== Homo sapiens Histone deacetylase complex subunit SAP130 (SAP130) (entries 1 to 204 of 409) ==

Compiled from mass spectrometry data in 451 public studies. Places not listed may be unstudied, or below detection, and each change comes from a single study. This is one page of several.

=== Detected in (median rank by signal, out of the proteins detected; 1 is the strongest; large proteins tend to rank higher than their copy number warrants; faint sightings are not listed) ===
- iPSC-derived midbrain progenitor cells  #240 of 6700 (1 study)
- hESC-derived organoids  #1400 of 7200 (1 study)
- cancer cell lines  #1400 of 7300 (1 study)
- D283 Med cells  #1900 of 9600 (1 study)
- neural stem cells  #2200 of 8400 (2 studies, 2100 to 2300)
- Merkel cell carcinoma xenograft tumor (Homo sapiens with Mus musculus)  #2500 of 11000 (1 study)
- skin tumor  #2000 of 6500 (1 study)
- Hep3B2.1-7 cells  #2100 of 6600 (1 study)
- SK-MEL-28 cells  #2800 of 11000 (1 study)
- medulloblastoma tumor  #2500 of 8300 (1 study)
- naive T cells  #2000 of 5400 (1 study)
- stem cell-derived islets  #1900 of 4700 (1 study)
- BeWo b30 cells  #1600 of 3400 (1 study)
- trophectoderm-like cells  #2700 of 8600 (1 study)
- SCC13 cells  #1900 of 4400 (1 study)
- lymphoma cell lines  #2800 of 9100 (1 study)
- skin fibroblasts  #2400 of 6500 (2 studies, 2200 to 2500)
- diffuse intrinsic pontine glioma cells  #1500 of 2600 (1 study)
- Flp-In T-REx 293 cells  #2800 of 8300 (1 study)
- CD4+CCR6+ T cells  #2100 of 5000 (1 study)
- embryonic stem cells  #2600 of 7100 (6 studies, 1700 to 4200)
- OCI-Ly1 cells  #2700 of 7900 (1 study)
- 1321N1 cells  #3200 of 11000 (1 study)
- memory T cells  #2300 of 5500 (1 study)
- induced pluripotent stem cells  #2700 of 7700 (15 studies, middle half 2300 to 3300)
- MD55A3 cells  #2800 of 7700 (1 study)
- NB1 cells  #2900 of 8300 (2 studies, 2000 to 3900)
- iPSC-derived cardiac cells  #2700 of 6800 (1 study)
- OCI-AML3 cells  #2400 of 5200 (2 studies, 1800 to 2900)
- Caco-2 cells  #2400 of 5200 (3 studies, 1900 to 4300)
- medulloblastoma  #2900 of 7700 (2 studies, 2500 to 3400)
- SNU-423 cells  #2700 of 6600 (1 study)
- cortical organoids  #2600 of 6100 (1 study)
- LS180 cells  #3500 of 11000 (1 study)
- SK-MEL-2 cells  #2800 of 6600 (1 study)
- 22Rv1 cells  #2500 of 5600 (6 studies, 1200 to 3600)
- bone marrow plasma cells  #2700 of 5900 (1 study)
- double-positive cells  #2600 of 5800 (1 study)
- neurons  #2600 of 5800 (1 study)
- BT-20 cells  #3100 of 8100 (1 study)
- RS4;11 cells  #2700 of 5800 (1 study)
- SH-SY5Y cells  #3000 of 7500 (12 studies, middle half 2600 to 3300)
- MOLT-4 cells  #2600 of 5600 (2 studies, 2100 to 3100)
- K029A cells  #2900 of 6600 (1 study)
- neural progenitor cells  #3000 of 7300 (3 studies, 2400 to 3300)
- Hs 578T cells  #2600 of 5500 (1 study)
- renal proximal tubular epithelial cells (Homo sapiens with BK polyomavirus)  #2900 of 6400 (1 study)
- OMM2.3 cells  #2100 of 3300 (1 study)
- T2 cells  #2500 of 4700 (1 study)
- SCaBER cells  #2600 of 5400 (1 study)
- A2780 cells  #3100 of 7600 (2 studies, 2200 to 4100)
- renal proximal tubular epithelial cells  #2900 of 6400 (1 study)
- colorectal cancer organoids  #2900 of 6200 (1 study)
- LX-2 cells  #3100 of 7300 (2 studies, 2700 to 3500)
- HFFF2 cells (Homo sapiens with Human betaherpesvirus 5)  #3000 of 6800 (1 study)
- iPS cells  #3100 of 7100 (2 studies, 3000 to 3100)
- WaGa cells (Homo sapiens with Merkel cell polyomavirus)  #2300 of 4000 (1 study)
- HEL92.1.7 cells  #2800 of 5800 (1 study)
- AML cells  #2800 of 5700 (3 studies, 2500 to 4100)
- telencephalic organoids  #2800 of 5900 (1 study)
- CD4+ T cells  #3300 of 7700 (2 studies, 1800 to 4700)
- iPSC-derived astrocytes  #3100 of 6900 (2 studies, 1700 to 4500)
- EBC-1 cells  #3100 of 7100 (1 study)
- HLE-B3 cells  #2500 of 4600 (1 study)
- ERα-CALUX cells  #2600 of 4700 (1 study)
- embryoid bodies  #3200 of 7200 (1 study)
- Huh7 cells (Homo sapiens with MERS coronavirus)  #3100 of 6900 (1 study)
- BT-474 cells  #3400 of 8000 (2 studies, 3200 to 3500)
- U1 cells (Homo sapiens with Human immunodeficiency virus 1)  #3000 of 6400 (1 study)
- JeKo-1 cells  #2800 of 5500 (1 study)
- U937 cells  #2900 of 5800 (5 studies, 2500 to 4300)
- LPS141 cells  #3100 of 6600 (1 study)
- VCaP cells  #3000 of 6300 (2 studies, 2600 to 3400)
- SIG-M5 cells  #2900 of 5800 (1 study)
- cerebral organoids  #3200 of 6800 (4 studies, 2900 to 3900)
- SK-N-BE(2) cells (Homo sapiens with Human alphaherpesvirus 3)  #2900 of 5600 (1 study)
- PC-3 cells  #3300 of 7200 (6 studies, 2000 to 4900)
- AsPC-1 cells  #3100 of 6700 (1 study)
- T-ALL cells  #3300 of 7500 (1 study)
- HepG2 cells  #3500 of 8000 (10 studies, middle half 3100 to 4400)
- NB4 cells  #3000 of 6000 (1 study)
- HMC3 cells  #3500 of 8100 (2 studies, 3100 to 3900)
- Ramos cells  #3200 of 6600 (1 study)
- OCI-AML2 cells  #2800 of 5200 (2 studies, 2700 to 3000)
- Huh7 cells  #3400 of 7500 (8 studies, middle half 3300 to 4300)
- MM.1S cells  #3200 of 6800 (5 studies, 2700 to 3800)
- SK-N-BE(2) cells  #3200 of 6600 (2 studies, 2800 to 3600)
- CD8+ CAR-T cells  #3200 of 6400 (1 study)
- THP-1 cells  #3100 of 6100 (10 studies, middle half 2900 to 3400)
- ME-1 cells  #3000 of 5800 (1 study)
- OV231 cells  #3400 of 7200 (1 study)
- pluripotent stem cells  #3000 of 5600 (1 study)
- giant cell tumor of bone cells  #3400 of 7000 (1 study)
- MEL202 R625G-DEG cells  #3600 of 7900 (1 study)
- MOLM-13 cells  #3500 of 7600 (2 studies, 3200 to 3800)
- UT-7 cells  #3100 of 5900 (1 study)
- granulosa cells  #3000 of 5700 (1 study)
- monocyte-derived macrophages  #3200 of 6300 (2 studies, 2100 to 4200)
- EOL-1 cells  #3100 of 5900 (1 study)
- lentoid bodies  #3800 of 8700 (1 study)
- iPSC-derived neural cells  #3700 of 8300 (1 study)
- A431 cells  #3600 of 8000 (2 studies, 2800 to 4500)
- OE33 cells  #2700 of 4600 (2 studies, 2400 to 3100)
- fibroblasts (Homo sapiens with Human betaherpesvirus 5)  #3400 of 6900 (1 study)
- colon organoids  #3500 of 7500 (1 study)
- SK-N-SH cells (Homo sapiens with Severe acute respiratory syndrome coronavirus 2)  #2800 of 4600 (1 study)
- SK-OV-3 cells  #2500 of 3900 (1 study)
- Mono-Mac-6 cells  #3200 of 6000 (1 study)
- RKO cells  #3400 of 7100 (4 studies, 2800 to 3700)
- iPSC-derived neuronal cells  #3600 of 7600 (1 study)
- H9 embryonic stem cells  #2800 of 4600 (1 study)
- U2OS cells  #3500 of 7500 (8 studies, middle half 3300 to 3900)
- PL-21 cells  #3100 of 5700 (1 study)
- MDA-MB-468 cells  #3900 of 8800 (2 studies, 3400 to 4300)
- NCI-H929 cells  #3800 of 8500 (1 study)
- induced neurons  #3600 of 7600 (3 studies, 2300 to 3900)
- NCI-H292 cells  #3200 of 6000 (1 study)
- SET-2 cells  #3200 of 5900 (1 study)
- U-87 MG cells  #3700 of 7900 (2 studies, 3600 to 3700)
- OVCAR-3 cells  #3800 of 8700 (2 studies, 3400 to 4200)
- foreskin fibroblasts  #3900 of 9000 (1 study)
- CD34+ hematopoietic stem/progenitor cells  #3500 of 7000 (1 study)
- VL-17A cells  #3200 of 6100 (1 study)
- HFF-1 cells  #3500 of 7200 (2 studies, 3500 to 3600)
- MKL-1 cells (Homo sapiens with Merkel cell polyomavirus)  #2600 of 3900 (1 study)
- SUM159PT cells  #3500 of 6800 (2 studies, 2700 to 4300)
- MM6 cells  #3200 of 5900 (1 study)
- KCNR cells  #3900 of 8700 (1 study)
- ovarian tumor  #3800 of 8100 (2 studies, 3200 to 4400)
- ML-2 cells  #3200 of 5800 (1 study)
- PLB-985 cells  #3200 of 5900 (1 study)
- LNCaP cells  #3700 of 7700 (2 studies, 2000 to 5400)
- HAP1 cells  #3600 of 7100 (8 studies, middle half 2900 to 4400)
- MCF-7 cells  #3500 of 6700 (16 studies, middle half 3100 to 3600)
- SKOV3-IP1 cells  #3400 of 6300 (1 study)
- luminal progenitor cells  #3300 of 5800 (1 study)
- Mast97 cells  #4000 of 8700 (1 study)
- HEL cells  #3200 of 5500 (1 study)
- liver sinusoidal endothelial cells  #3500 of 6800 (1 study)
- iPSC-derived neurons  #3900 of 8200 (2 studies, 2000 to 5800)
- testis  #3300 of 5700 (1 study)
- Kasumi-1 cells  #2900 of 4500 (3 studies, 2400 to 3000)
- NALM-6 cells  #3900 of 8100 (1 study)
- KG-1 cells  #3400 of 6000 (1 study)
- peripheral blood mononuclear cells  #3400 of 6300 (3 studies, 2200 to 4300)
- breast tumor  #3000 of 4600 (1 study)
- HCT116 cells  #3700 of 7200 (10 studies, middle half 3200 to 4300)
- pancreatic cancer cells  #3400 of 6300 (3 studies, 2000 to 4300)
- JJN-3 cells  #4000 of 8400 (1 study)
- SW480 cells  #3800 of 7400 (6 studies, 2200 to 5100)
- THP-1 macrophages  #3200 of 5500 (3 studies, 3100 to 4800)
- osteosarcoma cells  #3700 of 7100 (1 study)
- HEK293 cells  #3700 of 7100 (25 studies, middle half 3300 to 4300)
- MAST109 cells  #4100 of 8700 (1 study)
- prostate cancer organoids  #3700 of 7100 (1 study)
- A375 cells  #3600 of 6800 (7 studies, 2700 to 5200)
- acute myeloid leukemia cells  #2900 of 4300 (1 study)
- placenta barrier model  #3700 of 7000 (1 study)
- SU.86.86 cells  #3900 of 7900 (1 study)
- T cells  #3200 of 5300 (2 studies, 3100 to 3300)
- MDA-MB-231 cells  #3500 of 6400 (13 studies, middle half 2900 to 4000)
- pancreatic duct-like organoids  #2900 of 4200 (1 study)
- PNT1A cells  #3300 of 5300 (1 study)
- OVCAR-8 cells  #3600 of 6300 (2 studies, 3400 to 3700)
- HK-2 cells (Homo sapiens with Severe acute respiratory syndrome coronavirus 2)  #3000 of 4300 (1 study)
- H460 cells  #3600 of 6500 (1 study)
- HT-1080 cells  #4200 of 8500 (2 studies, 3300 to 5000)
- Jurkat cells  #3900 of 7500 (9 studies, middle half 3500 to 3900)
- MFM223 and MDA-MB-231 cells  #3800 of 6900 (1 study)
- HPAC cells  #3500 of 6100 (1 study)
- SKM-1 cells  #3500 of 6000 (1 study)
- DLD-1 cells  #4300 of 8900 (3 studies, 4000 to 5300)
- OCI-AML5 cells  #3500 of 5900 (1 study)
- HEK293T cells  #3900 of 7300 (16 studies, middle half 3600 to 4400)
- RC-K8 cells  #4100 of 7800 (1 study)
- PEO1 cells  #3600 of 6300 (1 study)
- 2-cell embryo  #3600 of 6100 (1 study)
- germinal vesicle oocytes  #3600 of 6000 (1 study)
- HFFF2 cells  #3800 of 6700 (1 study)
- KG-1a cells  #3600 of 6000 (1 study)
- LS174T cells  #3600 of 6000 (1 study)
- HaCaT cells (Homo sapiens with Human alphaherpesvirus 1)  #3500 of 5800 (1 study)
- A549 cells (Homo sapiens with Influenza A virus)  #4400 of 8800 (2 studies, 3300 to 5400)
- BT-549 cells  #3900 of 7200 (2 studies, 3900 to 4000)
- prostate cancer cells  #4600 of 9600 (1 study)
- Calu-3 cells  #4000 of 7400 (2 studies, 3900 to 4200)
- IMR-90 cells  #4000 of 7500 (1 study)
- HaCaT cells  #4300 of 8400 (3 studies, 3700 to 4900)
- HT-29 cells  #4000 of 7500 (5 studies, 2200 to 4900)
- Panc 10.05 cells  #3500 of 5500 (1 study)
- TT cells  #4200 of 8100 (1 study)
- iPSC-derived dopaminergic neurons  #4400 of 8800 (1 study)
- MCF7 and T47D cells  #4000 of 7400 (1 study)
- iPSC-derived cardioids  #3200 of 4600 (1 study)
- blood neutrophils  #3300 of 5000 (1 study)
- brain organoids (Homo sapiens with Oropouche virus)  #3400 of 5200 (1 study)
- GAMG cells  #4100 of 7400 (1 study)
- A549 cells  #4200 of 7700 (12 studies, middle half 3900 to 4800)
- NCI-H660 cells  #4600 of 9500 (1 study)
- Calu-3 cells (Homo sapiens with Severe acute respiratory syndrome coronavirus 2)  #4100 of 7400 (3 studies, 4100 to 4300)
- stem cell-derived cerebral organoids  #3600 of 5600 (1 study)
- Ishikawa cells  #3900 of 6800 (1 study)
- KYSE-270 cells  #4300 of 8300 (1 study)
- mobilized peripheral blood CD34+ cells  #4400 of 8300 (1 study)